**Bos taurus RBBP5 RB binding protein 5, histone lysine methyltransferase complex subunit**

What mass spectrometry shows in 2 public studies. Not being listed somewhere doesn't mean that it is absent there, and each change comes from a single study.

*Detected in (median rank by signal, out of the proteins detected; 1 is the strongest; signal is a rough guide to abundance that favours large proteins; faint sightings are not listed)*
testis; no. 2500 of 4400 (1 study)
myoblasts; no. 2900 of 4800 (1 study)

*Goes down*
primary bovine myoblast lines derived from skeletal muscle and expanded in culture; conventional differentiation medium vs undifferentiated myoblasts in myoblast medium: 1.6x (n=2)